Chgb Secretogranin-1, Rattus norvegicus

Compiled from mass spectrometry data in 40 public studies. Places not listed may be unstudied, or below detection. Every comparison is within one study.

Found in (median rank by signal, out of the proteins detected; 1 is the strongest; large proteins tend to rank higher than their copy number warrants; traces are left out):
cultured neuronal cells: rank 8 of 6300 (1 study)
neurointermediate lobe of pituitary: rank 26 of 7400 (2 studies)
prefrontal cortex: rank 3 of 64 (1 study)
amygdala: rank 6 of 76 (1 study)
dorsal striatum: rank 8 of 66 (1 study)
hypothalamus: rank 11 of 77 (1 study)
PC12 cells: rank 85 of 3600 (3 studies, 74 to 250)
INS-1 cells: rank 230 of 5000 (1 study)
cerebrospinal fluid: rank 96 of 730 (2 studies, 93 to 98)
INS-1 832/13 cells: rank 220 of 3200 (1 study)
INS-1E cells: rank 860 of 10000 (1 study)
visual cortex: rank 650 of 1900 (1 study)
lateral septum: rank 930 of 3800 (1 study)
nucleus accumbens: rank 1200 of 4600 (3 studies, 7 to 3100)
hippocampus: rank 1400 of 4800 (7 studies, 500 to 2900)
medial amygdala: rank 1700 of 4500 (1 study)
brain: rank 1600 of 3900 (3 studies, 1000 to 1600)
medial prefrontal cortex: rank 2200 of 4500 (1 study)
spinal cord: rank 2700 of 5500 (4 studies, 9 to 4100)
cortical neurons: rank 2600 of 4700 (1 study)
neocortex: rank 2300 of 3300 (1 study)
cerebellum molecular layer: rank 3100 of 5100 (1 study)
frontal cortex: rank 3400 of 5800 (2 studies, 3000 to 3800)

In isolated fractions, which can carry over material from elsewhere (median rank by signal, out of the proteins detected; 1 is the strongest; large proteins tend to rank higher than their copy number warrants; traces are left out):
cultured neuronal cells, culture medium: rank 1 of 2900 (1 study)
PC12 cells, culture medium: rank 2 of 1600 (2 studies)
adrenal cortex, extracellular matrix: rank 28 of 170 (1 study)
INS-1E cells, membranes: rank 280 of 9300 (1 study)
INS-1E cells, nucleus: rank 880 of 9300 (1 study)
INS-1E cells, cytoplasm: rank 1800 of 6800 (1 study)

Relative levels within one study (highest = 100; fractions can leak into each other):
fractions of INS-1E cells: membranes 100, nucleus 40, whole 30, cytoplasm 13

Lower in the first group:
rat INS-1E insulinoma cells; thapsigargin 200 nM (24 h) vs untreated: 1.4-fold (n=2)

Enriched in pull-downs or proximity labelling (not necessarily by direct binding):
streptavidin pull-downs of pacSph-labelled sphingolipid-protein complexes from Sgpl1-knockout rat Ins1E cells; UV crosslinking vs no UV, after pacSph labelling: 9.4-fold (n=4, technical repeats)

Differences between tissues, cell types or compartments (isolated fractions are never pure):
femoral bone tissue of rats; defect callus with scaffold vs contralateral bone, non-diabetic rats, 21 days: 2.2-fold lower (n=4)
femoral bone tissue of rats; defect callus with scaffold vs contralateral bone, diabetic rats, 21 days: 1.4-fold lower (n=4)
Rattus norvegicus INS-1E cells; cytoplasm vs total lysate: 3.1-fold lower (n=3)
Rattus norvegicus INS-1E cells; membrane fraction vs total lysate: 2.8-fold higher (n=3)